# PA1791 (Band 7 domain-containing protein) in Pseudomonas aeruginosa [Q9I2V1]

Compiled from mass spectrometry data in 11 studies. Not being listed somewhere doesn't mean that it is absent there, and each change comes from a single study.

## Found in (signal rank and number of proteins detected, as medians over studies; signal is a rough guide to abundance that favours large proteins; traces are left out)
* cultured cells (Pseudomonas aeruginosa with Pseudomonas phage phiKZ); #750 of 3000 (2 studies, 300 to 1200)
* cultured cells (Pseudomonas aeruginosa with Pseudomonas phage WCHPA-P1); #900 of 3400 (1 study)
* intracellular in epithelial cells (Pseudomonas aeruginosa with Homo sapiens); #1200 of 4200 (1 study)
* cultured cells; #1000 of 3300 (7 studies, 270 to 1900)

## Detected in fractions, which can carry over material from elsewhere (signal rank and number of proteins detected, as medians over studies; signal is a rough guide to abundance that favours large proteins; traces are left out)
* cultured cells, extracellular vesicles; #160 of 1200 (1 study)

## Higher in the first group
* Pseudomonas aeruginosa clinical isolate LESB58 grown in cation-adjusted Mueller-Hinton broth | carbenicillin (4 h) vs untreated 4 h control | 13x (n=4)
* Pseudomonas aeruginosa clinical isolate LESB58 grown in cation-adjusted Mueller-Hinton broth | piperacillin (4 h) vs untreated 4 h control | 1.7x (n=4)
* Pseudomonas aeruginosa clinical isolate LESlike1 grown in cation-adjusted Mueller-Hinton broth | carbenicillin (4 h) vs untreated 4 h control | 16x (n=4)

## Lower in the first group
* Pseudomonas aeruginosa cultured in LB medium to early stationary phase | oxaborole-resistant mutant 5 vs wild type | 2x (n=4)
* Pseudomonas aeruginosa cultured in LB medium to early stationary phase | oxaborole-resistant mutant 7 vs wild type | 2.8x (n=4)